# Homo sapiens UGDH – UDP-glucose 6-dehydrogenase (entries 1 to 245 of 1229)

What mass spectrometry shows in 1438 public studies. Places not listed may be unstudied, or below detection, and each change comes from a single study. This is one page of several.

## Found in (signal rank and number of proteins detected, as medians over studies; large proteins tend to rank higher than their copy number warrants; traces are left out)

- HepAD38 cells — rank 13 of 4400 (1 study)
- UMRC-2 cells — rank 17 of 2400 (1 study)
- osteoblasts — rank 47 of 7100 (1 study)
- Huh1 cells — rank 47 of 5900 (2 studies, 29 to 65)
- NUGC cells — rank 34 of 2200 (1 study)
- HCCLM3 cells — rank 56 of 5800 (1 study)
- A549 cells (Homo sapiens with Influenza B virus) — rank 54 of 5300 (1 study)
- Caki-2 cells — rank 34 of 2100 (2 studies, 25 to 43)
- A-498 cells — rank 56 of 5300 (2 studies, 50 to 63)
- MCF7-TR cells — rank 28 of 1300 (1 study)
- MCF7 and T47D cells — rank 68 of 7400 (1 study)
- A549 cells (Homo sapiens with Influenza A virus) — rank 66 of 7100 (4 studies, 47 to 140)
- A549-hACE2 cells — rank 67 of 6700 (1 study)
- A549 cells (Homo sapiens with Simian adenovirus Y25 with Severe acute respiratory syndrome coronavirus 2) — rank 68 of 6400 (1 study)
- H1944 cells — rank 45 of 2700 (1 study)
- A549 cells — rank 68 of 6100 (32 studies, middle half 44 to 78)
- HepG2 cells — rank 68 of 5700 (22 studies, middle half 50 to 170)
- A549-hACE2 cells (Homo sapiens with Severe acute respiratory syndrome coronavirus 2) — rank 75 of 6700 (1 study)
- A549 cells (Homo sapiens with Severe acute respiratory syndrome coronavirus 2) — rank 64 of 4100 (4 studies, 39 to 87)
- VL-17A cells — rank 81 of 6100 (1 study)
- A549 cells (Homo sapiens with Human adenovirus C serotype 5) — rank 78 of 5600 (1 study)
- colon goblet cells — rank 93 of 6800 (1 study)
- HFFF-TERT fibroblasts (Homo sapiens with human cytomegalovirus) — rank 87 of 5800 (1 study)
- A549-ACE2 cells (Homo sapiens with Severe acute respiratory syndrome-related coronavirus) — rank 89 of 5700 (1 study)
- DU145 cells — rank 94 of 6200 (2 studies, 92 to 97)
- A549-ACE2 cells (Homo sapiens with Severe acute respiratory syndrome coronavirus 2) — rank 91 of 5700 (3 studies, 74 to 250)
- A549-ACE2 cells — rank 94 of 5700 (3 studies, 70 to 280)
- prostate tumor orthograft (Homo sapiens with Mus musculus) — rank 70 of 3000 (1 study)
- LS180 cells — rank 140 of 11000 (1 study)
- C3A cells — rank 79 of 3400 (1 study)
- patient-derived tumoroids — rank 120 of 6600 (1 study)
- primary hepatocytes — rank 100 of 4900 (3 studies, 74 to 180)
- LM3 cells — rank 110 of 5300 (1 study)
- pancreatic duct-like organoids — rank 110 of 5200 (2 studies, 100 to 110)
- hTERT RPE-1 cells — rank 130 of 7100 (3 studies, 120 to 290)
- brown adipocytes — rank 85 of 3100 (1 study)
- bone marrow stromal stem cells — rank 94 of 3700 (1 study)
- HepaRG cells — rank 77 of 2200 (3 studies, 41 to 96)
- liver microtissues — rank 60 of 1300 (1 study)
- HPAF-II cells — rank 89 of 2700 (3 studies, 83 to 290)
- SW1463 cells — rank 160 of 8600 (1 study)
- MCF7 cells — rank 110 of 4100 (38 studies, middle half 39 to 540)
- cartilage chondrocytes — rank 97 of 3100 (1 study)
- HFFF-TERT fibroblasts — rank 150 of 6900 (2 studies, 85 to 210)
- OE19 cells — rank 100 of 3200 (1 study)
- skeletal muscle myotubes — rank 110 of 3400 (2 studies, 92 to 120)
- HFFF-TERT fibroblasts (Homo sapiens with Vaccinia virus) — rank 150 of 6900 (2 studies, 93 to 210)
- Hep3B2.1-7 cells — rank 150 of 6600 (1 study)
- MKN cells — rank 87 of 2200 (1 study)
- BJ-5ta cells — rank 150 of 6400 (1 study)
- olfactory neuroepithelial cells — rank 100 of 2900 (1 study)
- synovial fibroblasts — rank 91 of 2200 (3 studies, 36 to 410)
- cultured adipocytes — rank 150 of 6000 (1 study)
- choroid plexus organoids — rank 160 of 6300 (1 study)
- RMG-1 cells — rank 110 of 2500 (1 study)
- kidney tubular epithelial cells — rank 200 of 9200 (1 study)
- HFFF2 cells — rank 180 of 6700 (1 study)
- bone marrow stromal cells — rank 110 of 2800 (2 studies, 91 to 140)
- fibroblasts (Homo sapiens with human cytomegalovirus) — rank 180 of 6600 (1 study)
- meibomian gland carcinoma cells — rank 140 of 3800 (1 study)
- testicular peritubular cells — rank 110 of 2600 (2 studies, 110 to 120)
- PSN1 cells — rank 210 of 8900 (1 study)
- SU.86.86 cells — rank 200 of 7900 (1 study)
- Tig120 fibroblasts — rank 140 of 3500 (1 study)
- carotid artery — rank 110 of 2200 (1 study)
- Huh-7 Lunet cells — rank 120 of 2700 (1 study)
- gingival fibroblasts (Homo sapiens with Human alphaherpesvirus 1) — rank 170 of 5200 (1 study)
- Hs 578T cells — rank 180 of 5600 (2 studies, 59 to 300)
- articular chondrocytes — rank 160 of 4000 (2 studies, 140 to 170)
- Panc-1 cells — rank 180 of 5300 (9 studies, middle half 140 to 260)
- skin fibroblasts — rank 160 of 3900 (10 studies, middle half 120 to 290)
- colon mucosa — rank 150 of 3700 (4 studies, 130 to 180)
- lentoid bodies — rank 240 of 8700 (1 study)
- mammary epithelial and breast cancer cell lines — rank 170 of 4300 (1 study)
- DLD-1 cells — rank 160 of 3800 (9 studies, middle half 120 to 260)
- myospheres — rank 130 of 2500 (1 study)
- MFM223 and MDA-MB-231 cells — rank 220 of 6900 (1 study)
- small airway — rank 140 of 2600 (1 study)
- bone marrow mesenchymal stromal cells — rank 180 of 4800 (2 studies, 170 to 200)
- coronary artery smooth muscle cells — rank 160 of 3600 (2 studies, 140 to 170)
- nasal epithelium ALI culture — rank 180 of 4300 (1 study)
- LNCaP AI cells — rank 220 of 6700 (1 study)
- cancer-associated fibroblasts — rank 220 of 6700 (2 studies, 190 to 250)
- ascending colon — rank 130 of 2300 (1 study)
- TIG-3 cells — rank 220 of 6700 (1 study)
- liver — rank 190 of 4700 (21 studies, middle half 160 to 270)
- SW48 cells — rank 160 of 3400 (1 study)
- Huh7 cells (Homo sapiens with Zika virus) — rank 120 of 1800 (1 study)
- CFPAC-1 cells — rank 140 of 2200 (2 studies, 79 to 190)
- VCaP cells — rank 230 of 6300 (2 studies, 160 to 300)
- H4 cells — rank 210 of 5100 (1 study)
- liver spheroids — rank 180 of 3700 (2 studies, 110 to 250)
- Huh7 cells (Homo sapiens with Poliovirus) — rank 130 of 1800 (1 study)
- Huh7 cells (Homo sapiens with SARS coronavirus) — rank 240 of 6500 (1 study)
- Huh7 cells — rank 240 of 6500 (14 studies, middle half 130 to 420)
- SNU-475 cells — rank 96 of 1000 (1 study)
- pericytes — rank 240 of 6500 (1 study)
- Caco-2 cells (Homo sapiens with Severe acute respiratory syndrome coronavirus 2) — rank 220 of 5100 (4 studies, 79 to 360)
- nasal epithelium ALI culture (Homo sapiens with Severe acute respiratory syndrome coronavirus 2) — rank 200 of 4300 (1 study)
- intrahepatic cholangiocarcinoma cell lines — rank 160 of 2700 (1 study)
- dental pulp stem cells — rank 200 of 4400 (1 study)
- fibroblasts — rank 240 of 5700 (6 studies, 130 to 980)
- urothelial tumoroids — rank 200 of 3800 (1 study)
- DKFZ-BT66 cells — rank 240 of 5700 (1 study)
- hepatocyte spheroids — rank 180 of 3200 (3 studies, 130 to 200)
- 22Rv1 cells — rank 230 of 5100 (8 studies, middle half 160 to 340)
- KGN cells — rank 210 of 4100 (3 studies, 200 to 320)
- transplanted colon organoids — rank 220 of 4700 (1 study)
- GP2d cells — rank 260 of 6200 (1 study)
- bone marrow mesenchymal stem cells — rank 210 of 4000 (3 studies, 66 to 260)
- urothelial tumor cells — rank 200 of 3700 (1 study)
- hTERT-BJ-5ta fibroblasts — rank 160 of 2300 (1 study)
- ovarian carcinoma — rank 220 of 4400 (1 study)
- soleus muscle — rank 260 of 5800 (1 study)
- bone marrow mesenchymal progenitor cells — rank 200 of 3500 (1 study)
- colorectal cancer organoids — rank 240 of 4600 (4 studies, 120 to 410)
- LS174T cells — rank 240 of 4700 (2 studies, 210 to 280)
- honeycomb cyst airway — rank 210 of 3500 (1 study)
- fibroblasts (Homo sapiens with Murine respirovirus) — rank 310 of 7300 (1 study)
- intestinal epithelial cell monolayers — rank 260 of 5500 (1 study)
- cardiac fibroblasts — rank 210 of 3200 (2 studies, 180 to 230)
- colon — rank 240 of 4300 (9 studies, middle half 200 to 370)
- metastatic pancreatic ductal adenocarcinoma tumor — rank 310 of 7000 (1 study)
- Huh7 cells (Homo sapiens with Severe acute respiratory syndrome coronavirus 2) — rank 290 of 5900 (2 studies, 230 to 340)
- hepatic progenitor cells — rank 220 of 3400 (1 study)
- stem cell-derived cerebral organoids — rank 290 of 5600 (1 study)
- EA.hy926 cells — rank 340 of 7900 (2 studies, 190 to 500)
- upper respiratory tract swabs (Homo sapiens with Severe acute respiratory syndrome coronavirus 2) — rank 140 of 1200 (1 study)
- AsPC-1 cells — rank 250 of 4000 (3 studies, 170 to 340)
- LS1034 cells — rank 350 of 7900 (1 study)
- trophectoderm stem cells — rank 220 of 3000 (1 study)
- proximal colon — rank 160 of 1600 (1 study)
- H4 neuroglioma cells — rank 240 of 3500 (1 study)
- diffuse intrinsic pontine glioma cells — rank 210 of 2600 (1 study)
- dermal fibroblasts — rank 300 of 5300 (10 studies, middle half 220 to 430)
- endothelial cells — rank 270 of 4300 (1 study)
- uterine fluid — rank 200 of 2400 (1 study)
- SaOS-2 cells — rank 300 of 5400 (2 studies, 220 to 390)
- stem cell-derived islets — rank 280 of 4700 (1 study)
- NCI-H1975 cells — rank 310 of 5500 (2 studies, 190 to 430)
- RPE1 cells — rank 230 of 3000 (5 studies, 130 to 380)
- prostate cancer organoids — rank 350 of 7100 (1 study)
- mitral valve — rank 230 of 3000 (1 study)
- HT-29 cells — rank 360 of 7100 (6 studies, 110 to 720)
- hepatocytes — rank 250 of 3500 (7 studies, 140 to 420)
- Caco-2 cells — rank 290 of 4500 (7 studies, 140 to 570)
- iPSC-derived podocytes — rank 250 of 3400 (1 study)
- cholangiocytes — rank 370 of 7500 (1 study)
- mesenchymal stem cells — rank 300 of 4800 (4 studies, 67 to 1200)
- SK-OV-3 cells — rank 280 of 3900 (5 studies, 110 to 360)
- renal proximal tubular epithelial cells — rank 390 of 7500 (1 study)
- AC16 cells (Homo sapiens with Severe acute respiratory syndrome coronavirus 2) — rank 300 of 4400 (1 study)
- renal proximal tubular epithelial cells (Homo sapiens with BK polyomavirus) — rank 390 of 7500 (1 study)
- HFF-1 cells (Homo sapiens with Monkeypox virus) — rank 250 of 3000 (1 study)
- HLE-B3 cells — rank 300 of 4600 (1 study)
- pericytes (Homo sapiens with Human immunodeficiency virus 1 with Severe acute respiratory syndrome coronavirus 2) — rank 360 of 6500 (1 study)
- pericytes (Homo sapiens with Severe acute respiratory syndrome coronavirus 2) — rank 360 of 6500 (1 study)
- NCI-H660 cells — rank 440 of 9500 (1 study)
- KM12L4a cells — rank 340 of 5600 (1 study)
- liver sinusoidal endothelial cells — rank 380 of 6800 (1 study)
- 451Lu cells — rank 290 of 4000 (1 study)
- KM12C cells — rank 380 of 6800 (1 study)
- pancreatic cancer cell lines — rank 280 of 3500 (1 study)
- colon organoids — rank 270 of 3300 (3 studies, 200 to 520)
- fibroblasts (Homo sapiens with Human betaherpesvirus 5) — rank 390 of 6900 (1 study)
- THP-1 macrophages (Homo sapiens with Vaccinia virus) — rank 400 of 7200 (1 study)
- H1792 cells — rank 260 of 2900 (1 study)
- decidua — rank 210 of 1900 (1 study)
- aortic smooth muscle cells — rank 350 of 5300 (1 study)
- air-liquid interface bronchial epithelial cultures (Homo sapiens with Rhinovirus C) — rank 210 of 1900 (1 study)
- 1321N1 cells — rank 500 of 11000 (1 study)
- neural stem cell spheroids — rank 250 of 2600 (1 study)
- SUIT-2.028 cells — rank 200 of 1700 (1 study)
- SCaBER cells — rank 350 of 5400 (1 study)
- 3D bone model — rank 280 of 3300 (1 study)
- MRC-5 cells (Homo sapiens with Simian adenovirus Y25 with Severe acute respiratory syndrome coronavirus 2) — rank 370 of 5900 (1 study)
- KM12SM cells — rank 400 of 6700 (1 study)
- DKFZ-BT40 cells — rank 370 of 5600 (1 study)
- glioblastoma cells — rank 390 of 6400 (5 studies, 220 to 2200)
- OE33 cells — rank 330 of 4600 (2 studies, 180 to 490)
- BT-549 cells — rank 380 of 5900 (4 studies, 240 to 670)
- SW1710 cells — rank 250 of 2500 (1 study)
- epithelium overlying fibroblastic foci — rank 250 of 2500 (1 study)
- NCI-H2030 cells — rank 380 of 5600 (2 studies, 210 to 540)
- LNCaP cells — rank 360 of 5000 (8 studies, middle half 310 to 510)
- kidney tubulointerstitium — rank 420 of 6800 (1 study)
- prostate — rank 260 of 2500 (4 studies, 220 to 570)
- hESC-derived organoids — rank 430 of 7200 (1 study)
- Huh7 cells (Homo sapiens with Dengue virus) — rank 220 of 1800 (1 study)
- IMR-90 cells — rank 450 of 7500 (1 study)
- lung tumor — rank 360 of 4700 (5 studies, 250 to 1100)
- myoblasts (Homo sapiens with Zika virus) — rank 300 of 3300 (1 study)
- iPSC-derived cardiac cells — rank 440 of 6800 (1 study)
- dermal lymphatic endothelial cells — rank 360 of 4600 (1 study)
- cervical squamous cell carcinoma cells — rank 420 of 6300 (1 study)
- AC16 cells — rank 430 of 6500 (2 studies, 390 to 460)
- HFF-1 cells (Homo sapiens with Human betaherpesvirus 5) — rank 380 of 5100 (1 study)
- colorectal adenoma — rank 390 of 5200 (2 studies, 290 to 490)
- jejunal mucosa — rank 440 of 6400 (1 study)
- WI-38 cells — rank 270 of 2500 (1 study)
- HFFF2 cells (Homo sapiens with Human betaherpesvirus 5) — rank 450 of 6800 (1 study)
- HFF-1 cells — rank 380 of 4700 (4 studies, 250 to 590)
- MDA-MB-415 cells — rank 350 of 4000 (1 study)
- NCI-H929 cells — rank 510 of 8500 (1 study)
- pancreatic β-like cell spheroids — rank 270 of 2400 (1 study)
- BT-474 cells — rank 430 of 5800 (4 studies, 120 to 490)
- induced hepatocytes — rank 430 of 5900 (1 study)
- iPS cells — rank 320 of 3400 (5 studies, 270 to 750)
- internal thoracic artery endothelial cells — rank 310 of 3000 (1 study)
- SKOV3-IP1 cells — rank 450 of 6300 (1 study)
- PNT1A cells — rank 410 of 5300 (1 study)
- Huh7 cells (Homo sapiens with MERS coronavirus) — rank 470 of 6900 (1 study)
- ventricular zone — rank 290 of 2600 (1 study)
- enteroids — rank 450 of 6300 (1 study)
- foreskin fibroblasts — rank 310 of 3000 (3 studies, 180 to 360)
- RCC4 cells — rank 460 of 6300 (1 study)
- brain organoids (Homo sapiens with Oropouche virus) — rank 420 of 5200 (1 study)
- NCH82 cells — rank 300 of 2600 (1 study)
- SUIT-2 cells — rank 280 of 2300 (2 studies, 270 to 280)
- HFFF-TERT fibroblasts (Homo sapiens with Human betaherpesvirus 5) — rank 480 of 7000 (2 studies, 350 to 620)
- OVCAR-3 cells — rank 500 of 7300 (3 studies, 390 to 2400)
- hepatic stellate cells — rank 460 of 6400 (1 study)
- bile — rank 260 of 2000 (2 studies, 230 to 300)
- jejunal enterocytes — rank 460 of 6200 (1 study)
- gastric cancer cell lines — rank 500 of 7500 (1 study)
- placenta barrier model — rank 490 of 7000 (1 study)
- exocrine pancreas — rank 440 of 5800 (2 studies, 330 to 560)
- teratoma — rank 340 of 3400 (1 study)
- cancer cell lines — rank 490 of 6900 (2 studies, 340 to 640)
- breast tumor — rank 340 of 3200 (9 studies, middle half 230 to 680)
- ileal surface epithelium — rank 190 of 1100 (1 study)
- ABC-1 cells — rank 340 of 3300 (1 study)
- jejunal enteroids — rank 490 of 6700 (1 study)
- MRC-5 cells — rank 360 of 3500 (3 studies, 170 to 420)
- distal colon — rank 240 of 1600 (1 study)
- WM239A cells — rank 510 of 7200 (1 study)
- lung airway cells — rank 230 of 1500 (1 study)
- adipose-derived stem cells — rank 340 of 3100 (1 study)
- HPAC cells — rank 300 of 2400 (3 studies, 220 to 610)
- HCA2 fibroblasts — rank 270 of 2000 (1 study)
- HUVEC — rank 480 of 6000 (7 studies, 170 to 1300)
- urothelial cells — rank 530 of 7500 (1 study)
- SW1990 cells — rank 520 of 7000 (1 study)
- cytotrophoblast progenitor cells — rank 330 of 2900 (1 study)
- myoblasts — rank 320 of 2700 (2 studies, 290 to 350)